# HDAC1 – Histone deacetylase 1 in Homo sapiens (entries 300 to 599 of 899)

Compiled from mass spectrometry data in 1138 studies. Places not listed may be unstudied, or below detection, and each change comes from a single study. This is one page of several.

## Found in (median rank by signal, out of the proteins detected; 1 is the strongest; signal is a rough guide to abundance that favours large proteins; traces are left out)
intrahepatic cholangiocarcinoma cell lines; #970 of 2700 (1 study)
RC-K8 cells; #1700 of 7800 (1 study)
glioblastoma stem cells; #1000 of 2900 (2 studies, 540 to 1500)
skin; #1200 of 3700 (5 studies, 610 to 2100)
pancreatic duct-like organoids; #1400 of 5200 (2 studies, 740 to 2000)
D283 Med cells; #1900 of 9600 (1 study)
LNCaP cells; #1500 of 6000 (7 studies, 500 to 1700)
RT-112 cells; #970 of 2600 (1 study)
LN-229 cells; #1000 of 2900 (1 study)
RPE1 cells; #1300 of 4600 (3 studies, 770 to 3100)
HFE cells; #780 of 1700 (1 study)
THP-1 cells (Homo sapiens with Semliki Forest virus); #1300 of 4900 (1 study)
MDA-MB-231 cells; #1300 of 4500 (37 studies, middle half 890 to 1700)
esophageal epithelium; #960 of 2500 (1 study)
HEK293 Flp-In cells; #1800 of 8400 (1 study)
kidney endothelial cells; #1800 of 8500 (1 study)
liver endothelial cells; #1800 of 8400 (1 study)
iPS cells; #1200 of 3800 (4 studies, 610 to 1800)
neural progenitor cells; #1600 of 6500 (4 studies, 610 to 2100)
A549-ACE2 cells; #1500 of 5700 (3 studies, 1200 to 1900)
brain endothelial cells; #1800 of 8500 (1 study)
NLF cells; #1200 of 3600 (1 study)
BxPC-3 cells; #1100 of 3300 (3 studies, 960 to 1100)
BT-549 cells; #1500 of 5900 (4 studies, 1200 to 1800)
astrocytes (Homo sapiens with Human immunodeficiency virus 1 with Severe acute respiratory syndrome coronavirus 2); #1500 of 5600 (1 study)
Huh7 cells (Homo sapiens with SARS coronavirus); #1600 of 6500 (1 study)
HPAF-II cells; #1200 of 3800 (2 studies, 950 to 1500)
NCI-H2030 cells; #1500 of 5600 (2 studies, 1200 to 1700)
bronchial epithelial cells (Homo sapiens with Severe acute respiratory syndrome coronavirus 2); #1400 of 5400 (1 study)
HPDE cells; #1000 of 2500 (1 study)
head and neck squamous cell carcinoma tumor; #1900 of 9200 (1 study)
foreskin fibroblasts; #1400 of 5100 (2 studies, 1200 to 1700)
LNCaP-abl cells; #860 of 1900 (1 study)
ES-2 cells; #1400 of 4800 (1 study)
PSN1 cells; #1900 of 8900 (1 study)
BT40 cells; #1400 of 4600 (1 study)
aortic endothelial cells; #1600 of 6100 (2 studies, 1100 to 2000)
imBMEP-A cells; #1200 of 3500 (1 study)
intracellular in epithelial cells (Pseudomonas aeruginosa with Homo sapiens); #1300 of 4200 (1 study)
blood neutrophils; #1300 of 3900 (8 studies, middle half 1100 to 1400)
valve interstitial cells; #1800 of 7600 (1 study)
dermal fibroblasts; #1600 of 5800 (6 studies, 800 to 3600)
Flp-In 293 cells; #1800 of 7700 (1 study)
thyroid gland; #1300 of 4100 (2 studies, 1100 to 1500)
Caki-1 cells; #1200 of 3400 (1 study)
WPMY-1 cells; #1100 of 3100 (1 study)
ACH-3P cells; #1100 of 2600 (1 study)
Capan-2 cells; #1000 of 2400 (3 studies, 830 to 1400)
brain microvascular endothelial cells; #1400 of 4900 (5 studies, 1100 to 2400)
143B cells; #1400 of 4500 (1 study)
differentiated neural progenitor cells; #1600 of 5900 (1 study)
A549-ACE2 cells (Homo sapiens with Severe acute respiratory syndrome coronavirus 2); #1600 of 5700 (3 studies, 1000 to 2100)
92-1 cells; #1100 of 2900 (1 study)
HSMM-C3 cells; #1300 of 4100 (1 study)
DLD-1 cells; #1400 of 4200 (8 studies, middle half 840 to 1700)
T47D cells; #1400 of 4300 (8 studies, middle half 1100 to 1500)
pancreatic islets; #1400 of 4700 (3 studies, 750 to 2000)
umbilical vein endothelial cells; #1600 of 5600 (4 studies, 680 to 2200)
NCI-H23 cells; #1500 of 5400 (2 studies, 1500 to 1600)
endothelial cells; #1400 of 4300 (1 study)
colon goblet cells; #1700 of 6800 (1 study)
craniopharyngioma; #1300 of 3600 (1 study)
Hs 766T cells; #1000 of 2400 (2 studies, 940 to 1100)
Caco-2 cells; #1500 of 5200 (5 studies, 1000 to 4500)
NIH:OVCAR-3 cells; #1500 of 4900 (1 study)
PEO1 cells; #1700 of 6300 (1 study)
C-28/I2 cells; #1300 of 3800 (1 study)
UPMM3 cells; #1200 of 3200 (1 study)
H1792 cells; #1200 of 2900 (1 study)
cytotrophoblast progenitor cells; #1200 of 2900 (1 study)
pancreatic tumor; #1500 of 5100 (4 studies, 1200 to 2200)
spleen; #1200 of 3200 (1 study)
esophagus; #1500 of 4600 (4 studies, 510 to 1700)
LS174T cells; #1500 of 4700 (2 studies, 1400 to 1600)
MEL202 R625G-DEG cells; #1900 of 7900 (1 study)
bronchial epithelial cells (Homo sapiens with Severe acute respiratory syndrome-related coronavirus); #1600 of 5400 (1 study)
iPSC-derived cardiomyocytes; #1700 of 6200 (5 studies, 530 to 3800)
midbrain organoids; #1700 of 6300 (1 study)
bone marrow leukemic blasts; #1000 of 2200 (1 study)
LS1034 cells; #1900 of 7900 (1 study)
SaOS-2 cells; #1600 of 5400 (2 studies, 1500 to 1700)
endometrium; #1400 of 4000 (1 study)
astrocytes (Homo sapiens with Severe acute respiratory syndrome coronavirus 2); #1600 of 5600 (1 study)
hTERT RPE-1 cells; #1800 of 7100 (3 studies, 890 to 2200)
Caki-2 cells; #1300 of 3300 (1 study)
HPAC cells; #1100 of 2400 (3 studies, 910 to 1100)
colon mucosa; #1300 of 3700 (4 studies, 1300 to 1600)
iPSC-derived neuronal cells; #1900 of 7600 (1 study)
fibroblasts (Homo sapiens with human cytomegalovirus); #1800 of 6600 (1 study)
JSQ-3 cells; #1300 of 3300 (1 study)
DU145 cells; #1700 of 6200 (2 studies, 1600 to 1900)
HBEC3-KT cells; #1500 of 4600 (1 study)
induced pluripotent stem cells; #1900 of 7500 (16 studies, middle half 850 to 3000)
EBC-1 cells; #1600 of 5000 (2 studies)
KGN cells; #1400 of 4100 (3 studies, 1400 to 2400)
ABC-1 cells; #1300 of 3300 (1 study)
SK-BR-3 cells; #1500 of 4400 (2 studies, 1300 to 1700)
prostate cancer organoids; #1900 of 7100 (1 study)
SH-SY5Y cells; #1900 of 7500 (13 studies, middle half 1500 to 2500)
placenta; #1100 of 2500 (1 study)
Hs 578T cells; #1700 of 5600 (2 studies, 1000 to 2300)
monocyte-derived macrophages; #1700 of 5700 (7 studies, 830 to 3300)
skin organoid epidermis; #1900 of 7100 (1 study)
glioblastoma cells; #1900 of 6800 (4 studies, 960 to 4100)
SW1990 cells; #1900 of 7000 (1 study)
SW1710 cells; #1100 of 2500 (1 study)
A-498 cells; #1600 of 5300 (2 studies, 1400 to 1900)
SeAx cells; #1300 of 3500 (1 study)
lung tumor; #1600 of 4700 (3 studies, 1300 to 1600)
RPTEC/TERT1 cells; #1300 of 3300 (2 studies, 750 to 1900)
colon; #1500 of 4400 (6 studies, 960 to 3000)
MDA-MB-231-LM2 cells; #1700 of 5600 (1 study)
NCI-H292 cells; #1800 of 6000 (1 study)
colorectal tumor; #1500 of 4000 (3 studies, 1000 to 1700)
LM2 cells; #2000 of 7400 (1 study)
SNU-C5 cells (Homo sapiens with Escherichia coli); #2200 of 9100 (1 study)
small airway; #1200 of 2600 (1 study)
MCF10A cells; #1700 of 5600 (9 studies, middle half 970 to 1900)
PANC-1 and stellate cell co-culture; #1100 of 2200 (1 study)
ACHN cells; #1400 of 3400 (1 study)
SQ20B cells; #1300 of 3200 (1 study)
LX-2 cells; #2000 of 7300 (2 studies, 1600 to 2400)
HFFF2 cells; #1900 of 6700 (1 study)
1BR3-hTERT cells; #2000 of 7400 (1 study)
HMEC-1 cells; #1400 of 3300 (1 study)
UPMM2 cells; #1300 of 3000 (1 study)
Huh7 cells (Homo sapiens with Severe acute respiratory syndrome coronavirus 2); #1800 of 5900 (2 studies, 1300 to 2400)
SNU-C5 cells; #2100 of 8000 (1 study)
lung; #1500 of 4000 (6 studies, 1200 to 2700)
urinary bladder; #1600 of 4600 (1 study)
UPMD2 cells; #1300 of 3200 (1 study)
AMO-1 cells; #1500 of 3900 (2 studies, 1400 to 1600)
honeycomb cyst airway; #1400 of 3500 (1 study)
H4 cells; #1700 of 5100 (1 study)
HT-1080 cells; #1700 of 5000 (5 studies, 1000 to 2400)
hepatic stellate cells; #1900 of 6400 (1 study)
stem cell-derived islets; #1700 of 4700 (1 study)
HepAD38 cells; #1600 of 4400 (1 study)
liver spheroids; #1900 of 5900 (1 study)
iPSC-derived cardiomyocyte differentiation culture; #1600 of 4400 (1 study)
iPSC-derived cardiac cells; #2000 of 6800 (1 study)
iPSC-derived neurons; #2000 of 6900 (5 studies, 1800 to 5000)
SCC-25 cells; #1400 of 3300 (1 study)
VM-Cub-1 cells; #1200 of 2400 (1 study)
Hep3B2.1-7 cells; #2000 of 6600 (1 study)
CFPAC-1 cells; #1100 of 2200 (2 studies, 1100 to 1200)
NT2-D1 cells; #1700 of 4800 (1 study)
kidney tubulointerstitium; #2000 of 6800 (1 study)
gingival fibroblasts (Homo sapiens with Human alphaherpesvirus 1); #1800 of 5200 (1 study)
SiHa cells; #940 of 1400 (1 study)
osteosarcoma cells; #2100 of 7100 (1 study)
SCC61 cells; #1400 of 3300 (1 study)
occipital cortex; #1500 of 3800 (1 study)
OPM-2 cells; #2200 of 8100 (1 study)
astrocytes; #1900 of 5600 (1 study)
ileum; #1500 of 3500 (1 study)
blood outgrowth endothelial cells; #2300 of 8300 (1 study)
MRC-5 cells (Homo sapiens with Simian adenovirus Y25 with Severe acute respiratory syndrome coronavirus 2); #1900 of 5900 (1 study)
tonsil; #1500 of 3600 (2 studies, 1400 to 1600)
MRC-5 cells; #1700 of 4700 (2 studies, 1500 to 1900)
embryonic stem cells; #2100 of 7200 (5 studies, 1500 to 2400)
Caco-2 cells (Homo sapiens with Severe acute respiratory syndrome coronavirus 2); #1800 of 5100 (4 studies, 1100 to 2700)
pancreatic tumor epithelium; #1400 of 3200 (1 study)
HD-MB03 cells; #1700 of 4300 (2 studies, 100 to 3200)
EGI-1 cells; #1900 of 5800 (1 study)
SK-N-BE(2)-C cells; #1700 of 4700 (1 study)
giant cell tumor of bone cells; #2100 of 7000 (1 study)
Huh7 cells (Homo sapiens with Zika virus); #1100 of 1800 (1 study)
cardiac organoids; #1800 of 5200 (2 studies, 1400 to 2300)
dermal lymphatic endothelial cells; #1700 of 4600 (1 study)
OE33 cells; #1700 of 4600 (2 studies, 1300 to 2100)
lymph node; #1200 of 2000 (1 study)
iPSC-derived microglia; #2100 of 6500 (3 studies, 700 to 2900)
Huh7 cells (Homo sapiens with Poliovirus); #1100 of 1800 (1 study)
distal colon; #1000 of 1600 (1 study)
AC16 cells (Homo sapiens with Severe acute respiratory syndrome coronavirus 2); #1700 of 4400 (1 study)
epithelium overlying fibroblastic foci; #1300 of 2500 (1 study)
NCH82 cells; #1300 of 2600 (1 study)
Panc 10.05 cells; #1900 of 5500 (1 study)
SKOV3-IP1 cells; #2100 of 6300 (1 study)
HFFF-TERT fibroblasts (Homo sapiens with Human betaherpesvirus 5); #2200 of 7000 (2 studies, 1900 to 2500)
SK-OV-3 cells; #1800 of 4800 (3 studies, 1700 to 2100)
WaGa cells (Homo sapiens with Merkel cell polyomavirus); #1700 of 4200 (1 study)
iPSC-derived podocytes; #1500 of 3400 (1 study)
pancreas; #2100 of 6300 (2 studies, 1100 to 3100)
jejunal enteroids; #2200 of 6700 (1 study)
fibroblasts (Homo sapiens with Murine respirovirus); #2200 of 7300 (1 study)
SK-N-BE(2) cells; #2100 of 6600 (2 studies, 700 to 3600)
proximal tubular epithelial cells; #2100 of 6400 (1 study)
HaCaT cells (Homo sapiens with Human alphaherpesvirus 1); #2000 of 5800 (1 study)
stem cell-derived cerebral organoids; #2000 of 5600 (1 study)
HFFF-TERT fibroblasts (Homo sapiens with human cytomegalovirus); #2000 of 5800 (1 study)
granulosa cells; #1900 of 5200 (2 studies, 670 to 3100)
HEK293A cells; #1800 of 4400 (1 study)
neutrophils; #1500 of 3200 (3 studies, 1000 to 1800)
hTERT-BJ-5ta fibroblasts; #1300 of 2300 (1 study)
pancreatic stellate cells; #1700 of 4200 (1 study)
MM.1S cells; #2100 of 5900 (7 studies, 720 to 2700)
ovarian carcinoma; #1800 of 4400 (1 study)
A549 cells (Homo sapiens with Severe acute respiratory syndrome coronavirus 2); #1600 of 3600 (3 studies, 120 to 1800)
HPNE cells; #1900 of 4900 (1 study)
MO3.13 cells; #1500 of 3200 (1 study)
articular chondrocytes; #2300 of 7200 (1 study)
intermediate monocytes; #1700 of 4100 (1 study)
OKF6/TERT1 cells; #1800 of 4100 (1 study)
epithelial cells; #1500 of 2900 (1 study)
breast; #2200 of 6600 (2 studies, 1300 to 3200)
cultured breast cell line; #2300 of 6900 (1 study)
pericytes; #2200 of 6500 (1 study)
sonicate fluid; #1500 of 2700 (1 study)
tumor pericytes; #2100 of 5600 (1 study)
diffuse intrinsic pontine glioma cells; #1400 of 2600 (1 study)
iPSC-derived astrocytes (Homo sapiens with JC polyomavirus); #2400 of 7600 (1 study)
naive pluripotent stem cells; #1800 of 4300 (1 study)
SNU-423 cells; #2300 of 6600 (1 study)
breast tumor; #1900 of 4600 (5 studies, 360 to 2800)
HCC1937 cells; #1800 of 4100 (1 study)
H1944 cells; #1500 of 2700 (1 study)
microglia; #2400 of 7200 (1 study)
nasal mucosa; #1800 of 4000 (1 study)
appendix; #1300 of 2000 (1 study)
mesenchymal stem cells; #2400 of 6900 (2 studies, 1500 to 3300)
pancreatic cancer cell lines; #1700 of 3500 (1 study)
kidney tubules; #2000 of 5000 (1 study)
Patu-T cells; #1500 of 2800 (1 study)
liver; #2000 of 4800 (14 studies, middle half 1900 to 2400)
embryoid bodies; #2400 of 7200 (1 study)
cartilage chondrocytes; #1600 of 3100 (1 study)
primary hepatocytes; #2100 of 5400 (2 studies, 2000 to 2200)
kidney tubular epithelial cells; #2800 of 9200 (1 study)
iPSC-derived myoblasts; #2200 of 5700 (1 study)
RD cells (Homo sapiens with Enterovirus A71); #1500 of 2600 (1 study)
MDA-MB-415 cells; #1800 of 4000 (1 study)
QH cells; #1700 of 3500 (1 study)
testis; #2200 of 5700 (1 study)
HLE-B3 cells; #2000 of 4600 (1 study)
NBL-S cells; #1800 of 3900 (1 study)
fibroblasts; #2200 of 5700 (6 studies, 370 to 3800)
HFF-1 cells (Homo sapiens with Monkeypox virus); #1600 of 3000 (1 study)
mesangial cells; #2400 of 6800 (1 study)
SK-HEP-1 cells; #1800 of 3600 (1 study)
bone marrow stromal stem cells; #1800 of 3700 (1 study)
telencephalic organoids; #2300 of 5900 (1 study)
SK-MEL-2 cells; #2400 of 6600 (1 study)
LUHMES cells; #2000 of 4700 (2 studies, 1800 to 2300)
UM-UC-3 cells; #1900 of 4100 (2 studies, 1700 to 2200)
HepaRG cells; #1500 of 2400 (1 study)
monocytes; #1600 of 2900 (4 studies, 660 to 2400)
intestinal epithelial cell monolayers; #2200 of 5500 (1 study)
SW480 and SW620 cells; #1800 of 3700 (1 study)
TIG-3 cells; #2500 of 6700 (1 study)
SK-N-SH cells; #1800 of 3300 (1 study)
HGEK-16 gingival keratinocytes; #1700 of 3100 (1 study)
MKL-1 cells (Homo sapiens with Merkel cell polyomavirus); #1900 of 3900 (1 study)
iPSC-derived cardioids; #2100 of 4600 (1 study)
bile duct; #2100 of 4600 (1 study)
thyroid; #1400 of 2200 (1 study)
kidney cortex; #2400 of 6200 (1 study)
HFFF-TERT fibroblasts; #2600 of 6900 (2 studies, 2200 to 2900)
ECRF24 cells; #1800 of 3300 (1 study)
alveolar type 2 epithelial cells; #1600 of 2600 (1 study)
HFFF-TERT fibroblasts (Homo sapiens with Vaccinia virus); #2600 of 6900 (2 studies, 2300 to 2900)
K029A cells; #2500 of 6600 (1 study)
pericytes (Homo sapiens with Human immunodeficiency virus 1 with Severe acute respiratory syndrome coronavirus 2); #2500 of 6500 (1 study)
3D bone model; #1800 of 3300 (1 study)
PeTa cells; #1900 of 3700 (1 study)
circulating osteoprogenitor cells; #1700 of 2900 (1 study)
HGEK-16 gingival keratinocytes (Homo sapiens with Aggregatibacter aphrophilus); #1800 of 3300 (1 study)
cancer-associated fibroblasts; #2600 of 6700 (2 studies, 2000 to 3200)
SW1463 cells; #3000 of 8600 (1 study)
HGEK-16 gingival keratinocytes (Homo sapiens with Aggregatibacter aphrophilus with Aggregatibacter actinomycetemcomitans); #1800 of 3300 (1 study)
kidney; #2000 of 3900 (5 studies, 950 to 3100)
pericytes (Homo sapiens with Severe acute respiratory syndrome coronavirus 2); #2600 of 6500 (1 study)
HGEK-16 gingival keratinocytes (Homo sapiens with Aggregatibacter actinomycetemcomitans); #1900 of 3300 (1 study)
H9 embryonic stem cells; #2200 of 4600 (1 study)
teratoma; #1900 of 3400 (1 study)
MCF7-TR cells; #1800 of 3100 (1 study)
monocytes (Homo sapiens with Zika virus); #1700 of 2800 (1 study)
SW48 cells; #1900 of 3400 (1 study)
UMRC-2 cells; #1600 of 2400 (1 study)
macrophages; #2000 of 3900 (1 study)
iPSC-derived neural cells; #3000 of 8300 (1 study)
monocyte-derived mature dendritic cells (Homo sapiens with Human alphaherpesvirus 2); #2000 of 3900 (1 study)
placental villi (Homo sapiens with Zika virus); #1900 of 3200 (1 study)
retinal pigment epithelium; #2800 of 7100 (1 study)
hepatocyte spheroids; #1900 of 3200 (1 study)
BJ-5ta cells; #2600 of 6400 (1 study)
mature monocyte-derived dendritic cells (Homo sapiens with human herpesvirus 2); #2100 of 3800 (1 study)
skin tumor; #2700 of 6500 (1 study)
thoracic aorta; #2800 of 6800 (1 study)
HEL cells; #2500 of 5500 (1 study)
lung microvascular endothelial cells; #2300 of 4600 (1 study)
A549-hACE2 cells; #2700 of 6700 (1 study)
trophoblast stem cells; #2200 of 4400 (1 study)
hepatocytes; #2300 of 4800 (4 studies, 2000 to 3000)
glioblastoma primary cells; #1900 of 3200 (1 study)
low-grade serous ovarian carcinoma cell lines; #2500 of 5500 (1 study)
meninges; #1900 of 3100 (1 study)
skin fibroblasts; #2300 of 4500 (6 studies, 1000 to 4400)
anus; #1700 of 2600 (1 study)